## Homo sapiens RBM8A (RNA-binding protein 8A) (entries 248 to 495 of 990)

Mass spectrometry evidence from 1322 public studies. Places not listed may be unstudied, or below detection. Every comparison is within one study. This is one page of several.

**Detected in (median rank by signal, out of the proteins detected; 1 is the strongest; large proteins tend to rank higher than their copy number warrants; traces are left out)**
Ewing sarcoma cells | #1000 of 7300 (1 study)
PC-3 cells | #1000 of 6600 (8 studies, middle half 710 to 1200)
NCI-H292 cells | #950 of 6000 (1 study)
Huh7 cells (Homo sapiens with Zika virus) | #520 of 1800 (1 study)
lung adenocarcinoma cells | #1000 of 7100 (2 studies, 660 to 1400)
Ewing sarcoma xenograft tumors (Homo sapiens with Mus musculus) | #930 of 5600 (1 study)
A2780 cells | #970 of 6100 (4 studies, 660 to 1300)
HEK293T cells (Homo sapiens with Human immunodeficiency virus 2) | #360 of 820 (1 study)
cholangiocytes | #1100 of 7500 (1 study)
peripheral blood mononuclear cells | #960 of 5900 (5 studies, 560 to 2100)
spleen | #710 of 3200 (1 study)
HMEC-1 cells | #720 of 3300 (1 study)
iPSC-derived podocytes | #730 of 3400 (1 study)
jejunal enteroids | #1000 of 6700 (1 study)
SU.86.86 cells | #1100 of 7900 (1 study)
OE33 cells | #850 of 4600 (2 studies)
T24 cells | #960 of 5700 (3 studies, 930 to 1800)
PSN1 cells | #1200 of 8900 (1 study)
epidermis of skin equivalent | #780 of 3700 (1 study)
C1R cells | #610 of 2200 (1 study)
Calu-3 cells | #1100 of 7400 (2 studies, 710 to 1500)
induced pluripotent stem cells | #1100 of 7200 (19 studies, middle half 800 to 1500)
ventricular zone | #660 of 2600 (1 study)
stem cell-derived cerebral organoids | #960 of 5600 (1 study)
HPNE cells | #910 of 4900 (1 study)
jejunal enterocytes | #1000 of 6200 (1 study)
CD4+ T cells | #930 of 5200 (4 studies, 270 to 1400)
CD8+ T cells | #630 of 2400 (4 studies, 390 to 710)
hESC-derived organoids | #1100 of 7200 (1 study)
upper respiratory tract swabs (Homo sapiens with Severe acute respiratory syndrome coronavirus 2) | #450 of 1200 (1 study)
SK-N-BE(2) cells (Homo sapiens with Human alphaherpesvirus 3) | #970 of 5600 (1 study)
dermal lymphatic endothelial cells | #890 of 4600 (1 study)
differentiated SH-SY5Y cells | #480 of 1300 (1 study)
microglia | #1100 of 7200 (1 study)
ES-2 cells | #920 of 4800 (1 study)
diffuse intrinsic pontine glioma cells | #670 of 2600 (1 study)
SK-N-SH cells (Homo sapiens with Japanese encephalitis virus) | #750 of 3200 (1 study)
SK-N-SH cells (Homo sapiens with West Nile virus) | #750 of 3200 (1 study)
endothelial colony forming cells | #1200 of 8300 (1 study)
LNCaP cells | #940 of 5000 (8 studies, middle half 760 to 1600)
Huh7 cells (Homo sapiens with Dengue virus) | #570 of 1800 (1 study)
DLD-1 cells | #820 of 3800 (9 studies, middle half 700 to 1100)
transplanted colon organoids | #910 of 4700 (1 study)
RERF-LC-KJ cells | #760 of 3300 (1 study)
HCT-15 cells | #1000 of 5900 (2 studies, 750 to 1300)
trophectoderm stem cells | #730 of 3000 (1 study)
MDA-MB-231 cells | #860 of 4200 (37 studies, middle half 700 to 1300)
myotubes | #940 of 4800 (1 study)
HCC1937 cells | #860 of 4100 (1 study)
podocytes | #730 of 2900 (1 study)
medulloblastoma tumor | #1200 of 8300 (1 study)
SK-N-SH cells | #780 of 3300 (1 study)
neuroblastoma cells | #540 of 1600 (3 studies, 370 to 920)
BEAS-2B cells | #680 of 2500 (3 studies, 540 to 1100)
EA.hy926 cells | #1200 of 7900 (2 studies, 760 to 1700)
tumor interstitial fluid | #650 of 2200 (1 study)
epithelium overlying fibroblastic foci | #690 of 2500 (1 study)
choroid plexus organoids | #1100 of 6300 (1 study)
ERα-CALUX cells | #940 of 4700 (1 study)
293T cells | #1000 of 5400 (2 studies, 720 to 1300)
OECM-1 cells | #1100 of 6700 (1 study)
AMO-1 cells | #870 of 3900 (2 studies, 240 to 1500)
Huh-7 Lunet cells | #720 of 2700 (1 study)
NCI-H660 cells | #1300 of 9500 (1 study)
differentiated neurons | #790 of 3200 (1 study)
Flp-In T-REx 293 cells | #1300 of 8300 (1 study)
Caki-2 cells | #800 of 3300 (1 study)
2-cell embryo | #1100 of 6100 (1 study)
peripheral blood leukocytes | #900 of 4100 (1 study)
cardiac organoids | #1000 of 5200 (2 studies, 920 to 1100)
U251 cells | #1000 of 5400 (3 studies, 750 to 2000)
monocyte-derived mature dendritic cells (Homo sapiens with Human alphaherpesvirus 2) | #880 of 3900 (1 study)
BE(2)-C cells | #1000 of 5400 (2 studies, 860 to 1200)
colorectal cancer organoids | #1100 of 6200 (3 studies, 950 to 2200)
HFF-1 cells | #970 of 4700 (4 studies, 670 to 1400)
Patu-T cells | #750 of 2800 (1 study)
A549 cells | #1100 of 6200 (29 studies, middle half 900 to 1400)
HT-29 cells | #1200 of 7100 (6 studies, 600 to 1700)
293T cells (Homo sapiens with Severe acute respiratory syndrome coronavirus 2) | #1200 of 7600 (1 study)
peripheral blood leukemia cells | #1100 of 5600 (3 studies, 980 to 1300)
embryo | #500 of 1200 (1 study)
THP-1 macrophages | #1000 of 4800 (9 studies, middle half 690 to 1200)
iPS cells | #900 of 3800 (4 studies, 700 to 1200)
HL-60 cells | #1100 of 5400 (5 studies, 420 to 1700)
451Lu cells | #920 of 4000 (1 study)
CD34+ hematopoietic stem/progenitor cells | #1200 of 7000 (1 study)
lung tumor | #1000 of 4700 (5 studies, 860 to 1800)
Caco-2 cells | #1100 of 5200 (5 studies, 690 to 2000)
HSMM-C3 cells | #950 of 4100 (1 study)
SW48 cells | #860 of 3400 (1 study)
WPMY-1 cells | #820 of 3100 (1 study)
T47D cells | #910 of 3800 (7 studies, 700 to 1600)
H441 cells | #1300 of 7600 (3 studies, 370 to 1600)
trophoblast stem cells | #1100 of 5200 (2 studies)
N/TERT-1 keratinocytes | #1200 of 6900 (1 study)
SiHa cells (Homo sapiens with Human papillomavirus type 16) | #940 of 3900 (1 study)
mesangial cells | #1200 of 6800 (1 study)
SUM159PT cells | #1100 of 5500 (5 studies, 550 to 2900)
SCC-25 cells | #860 of 3300 (1 study)
pancreatic tumor | #1300 of 7600 (3 studies, 1100 to 1600)
Kasumi-1 cells | #1000 of 4500 (3 studies, 810 to 1300)
SKOV3-IP1 cells | #1200 of 6300 (1 study)
CD8+ T cell clones | #810 of 2800 (1 study)
BT-474 cells | #1200 of 6100 (3 studies, 1100 to 1500)
frontal lobe | #820 of 3000 (1 study)
alveolar type 2 epithelial cells | #770 of 2600 (1 study)
KBM-7 cells | #1300 of 7500 (1 study)
2102Ep cells | #870 of 3200 (1 study)
dentate gyrus | #1100 of 4900 (1 study)
HBEC3-KT cells | #1000 of 4600 (1 study)
IGROV1 cells | #1100 of 5200 (1 study)
NCM460 cells | #560 of 1300 (1 study)
monocyte-derived mature dendritic cells | #960 of 3900 (1 study)
regulatory T cells | #860 of 3100 (1 study)
A431/CCKBR cells | #910 of 3500 (1 study)
iPSC-derived astrocytes (Homo sapiens with JC polyomavirus) | #1300 of 7600 (1 study)
LGG275 astrocytoma cells | #1100 of 5300 (1 study)
small airway | #790 of 2600 (1 study)
conventional CD4+ T cells | #840 of 3000 (1 study)
WM239A cells | #1300 of 7200 (1 study)
MDA-MB-468 cells | #1100 of 5400 (4 studies, 1000 to 1800)
NALM-6 cells | #1400 of 8100 (1 study)
AC16 cells (Homo sapiens with Severe acute respiratory syndrome coronavirus 2) | #1000 of 4400 (1 study)
Hep3B2.1-7 cells | #1300 of 6600 (1 study)
liver sinusoidal endothelial cells | #1300 of 6800 (1 study)
ovary | #950 of 3600 (2 studies, 640 to 1300)
BT-549 cells | #1200 of 5900 (4 studies, 380 to 2400)
DU145 cells | #1200 of 6200 (2 studies, 870 to 1600)
adipose-derived stem cells | #880 of 3100 (1 study)
skeletal muscle organoids | #480 of 920 (1 study)
glioblastoma primary cells | #900 of 3200 (1 study)
NCI-H23 cells | #1200 of 5400 (2 studies, 800 to 1600)
RD cells (Homo sapiens with Enterovirus A71) | #820 of 2600 (1 study)
mature monocyte-derived dendritic cells (Homo sapiens with human herpesvirus 2) | #990 of 3800 (1 study)
THP-1 cells (Homo sapiens with Semliki Forest virus) | #1100 of 4900 (1 study)
TEX cells | #1300 of 6800 (1 study)
chronic lymphocytic leukemia cells | #990 of 3800 (3 studies, 390 to 1500)
osteosarcoma cells | #1400 of 7100 (1 study)
head and neck squamous cell carcinoma tumor | #1600 of 9200 (1 study)
LN-229 cells | #720 of 2000 (2 studies, 550 to 900)
NCI-H1650 cells | #940 of 3300 (1 study)
THP-1 cells (Homo sapiens with Mycobacterium marinum) | #910 of 3100 (1 study)
urothelial cells (Homo sapiens with BK polyomavirus) | #1400 of 7500 (1 study)
monocyte-derived mature dendritic cells (Homo sapiens with Human alphaherpesvirus 1) | #1000 of 3900 (1 study)
OVSAHO cells | #1200 of 5000 (1 study)
honeycomb cyst airway | #980 of 3500 (1 study)
DKFZ-BT40 cells | #1300 of 5600 (1 study)
low-density neutrophils | #950 of 3200 (1 study)
HPAF-II cells | #1000 of 3800 (2 studies, 800 to 1300)
mature monocyte-derived dendritic cells (Homo sapiens with human herpesvirus 1) | #1000 of 3800 (1 study)
olfactory mucosa | #970 of 3300 (1 study)
cardiac endothelial cells | #1500 of 8400 (1 study)
thyroid | #740 of 1900 (2 studies, 650 to 820)
NCI-H838 cells | #940 of 3100 (1 study)
H9 embryonic stem cells | #1100 of 4600 (1 study)
ABC-1 cells | #970 of 3300 (1 study)
colorectal adenoma | #1200 of 5200 (2 studies, 940 to 1500)
urothelial tumor cells | #1000 of 3700 (1 study)
MNT-1 cells | #1300 of 5800 (2 studies, 680 to 1900)
Burkitt lymphoma tumor | #1200 of 4900 (1 study)
MCF10A cells | #990 of 3400 (9 studies, middle half 700 to 1200)
mature monocyte-derived dendritic cells | #1000 of 3800 (1 study)
nasal epithelium ALI culture | #1100 of 4300 (1 study)
epidermis | #870 of 2600 (1 study)
CD3+ T cells | #950 of 3100 (1 study)
KM12L4a cells | #1300 of 5600 (1 study)
pheochromocytoma cells | #1000 of 3600 (1 study)
prostate | #1200 of 4700 (2 studies, 1000 to 1300)
iPSC-derived cortical neurons | #1300 of 5500 (2 studies, 590 to 1900)
HK-2 cells (Homo sapiens with Severe acute respiratory syndrome coronavirus 2) | #1100 of 4300 (1 study)
nasal epithelium ALI culture (Homo sapiens with Severe acute respiratory syndrome coronavirus 2) | #1100 of 4300 (1 study)
HFF-1 cells (Homo sapiens with Monkeypox virus) | #950 of 3000 (1 study)
maternal-fetal contact region | #600 of 1200 (1 study)
glioblastoma stem cells | #940 of 2900 (2 studies)
SW1463 cells | #1600 of 8600 (1 study)
Caki-1 cells | #920 of 2800 (2 studies, 540 to 1300)
cortical organoids | #1200 of 4800 (5 studies, 580 to 2200)
786-O cells | #820 of 2200 (1 study)
monocytes | #950 of 2900 (4 studies, 750 to 1700)
Huh1 cells | #1400 of 5900 (2 studies, 1000 to 1700)
lymph node | #800 of 2000 (1 study)
skin fibroblasts | #1200 of 4500 (6 studies, 950 to 5000)
NIH:OVCAR-3 cells | #1200 of 4900 (1 study)
SQ20B cells | #1000 of 3200 (1 study)
brain endothelial cells | #1600 of 8500 (1 study)
HCCLM3 cells | #1400 of 5800 (1 study)
KM12 cells | #1300 of 5500 (2 studies, 720 to 1900)
urothelial cells | #1600 of 7500 (1 study)
LX-2 cells | #1500 of 7300 (2 studies, 900 to 2200)
brain organoids (Homo sapiens with Oropouche virus) | #1300 of 5200 (1 study)
esophagus | #1100 of 3400 (3 studies, 790 to 1500)
CD4+ CAR-T cells | #1300 of 5100 (1 study)
PANC-1 and stellate cell co-culture | #860 of 2200 (1 study)
Ishikawa cells | #1300 of 5400 (2 studies, 660 to 2000)
coronary artery smooth muscle cells | #1100 of 3600 (2 studies, 840 to 1400)
A673 cells | #1400 of 5900 (2 studies, 720 to 2100)
ovarian tumor | #1600 of 7300 (3 studies, 1200 to 1700)
HFFF-TERT fibroblasts (Homo sapiens with human cytomegalovirus) | #1400 of 5800 (1 study)
Huh7 cells (Homo sapiens with Severe acute respiratory syndrome coronavirus 2) | #1400 of 5900 (2 studies, 1300 to 1500)
testis | #1400 of 5700 (1 study)
N/TERT keratinocytes | #1300 of 4700 (1 study)
BxPC-3 cells | #1100 of 3300 (3 studies)
HUVEC | #1500 of 6300 (6 studies, 760 to 1900)
CaOV3 cells | #1300 of 5000 (1 study)
giant cell tumor of bone cells | #1600 of 7000 (1 study)
hepatic progenitor cells | #1100 of 3400 (1 study)
MKN cells | #880 of 2200 (1 study)
stem cell-derived cardiomyocyte aggregates | #1200 of 4000 (1 study)
NCH82 cells | #950 of 2600 (1 study)
stratum corneum | #1100 of 3500 (1 study)
H4 neuroglioma cells | #1100 of 3500 (1 study)
circulating osteoprogenitor cells | #1000 of 2900 (1 study)
SF188 cells | #980 of 2800 (1 study)
enteroids | #1500 of 6300 (1 study)
urothelial tumoroids | #1200 of 3800 (1 study)
iPSC-derived neural cells | #1700 of 8300 (1 study)
SNU-C5 cells (Homo sapiens with Escherichia coli) | #1800 of 9100 (1 study)
iPSC-derived microglia | #1500 of 6500 (3 studies, 960 to 2000)
PC-3 and PC-3M cells | #960 of 2600 (1 study)
SNU-C5 cells | #1700 of 8000 (1 study)
cartilage chondrocytes | #1000 of 3100 (1 study)
kidney endothelial cells | #1700 of 8500 (1 study)
hepatocyte-like cells | #1100 of 3300 (1 study)
A549 cells (Homo sapiens with Severe acute respiratory syndrome coronavirus 2) | #1200 of 4100 (4 studies, 870 to 2200)
SUIT-2 cells | #910 of 2300 (2 studies, 690 to 1100)
SK-N-SH cells (Homo sapiens with Severe acute respiratory syndrome coronavirus 2) | #1300 of 4600 (1 study)
induced regulatory T cells | #1100 of 3500 (1 study)
gingival fibroblasts (Homo sapiens with Human alphaherpesvirus 1) | #1400 of 5200 (1 study)
granulosa cells | #1200 of 4000 (4 studies, 800 to 1700)
iPSC-derived endothelial cells | #1600 of 6700 (1 study)
CD4+CCR6+ T cells | #1400 of 5000 (1 study)
liver endothelial cells | #1800 of 8400 (1 study)
1321N1 cells | #2000 of 11000 (1 study)
1BR3-hTERT cells | #1700 of 7400 (1 study)
skin organoid epidermis | #1600 of 7100 (1 study)
ARPE-19 cells | #1600 of 6600 (2 studies, 1500 to 1600)
melanoma tumor | #1000 of 2700 (1 study)
bone marrow reticulocytes | #810 of 1700 (1 study)
A549 cells (Homo sapiens with Influenza B virus) | #1400 of 5300 (1 study)
MDA-MB-435 cells | #880 of 2000 (1 study)
exocrine pancreas | #1500 of 5800 (2 studies, 1000 to 2000)
MO3.13 cells | #970 of 2400 (2 studies, 520 to 1400)
lung | #1300 of 4000 (8 studies, middle half 870 to 1300)
Calu-3 cells (Homo sapiens with Severe acute respiratory syndrome coronavirus 2) | #1700 of 7400 (4 studies, 720 to 2300)
Capan-2 cells | #980 of 2400 (3 studies, 790 to 1000)
KMS-34 cells | #1400 of 4700 (1 study)
placenta | #800 of 1600 (1 study)
bile duct | #1400 of 4600 (1 study)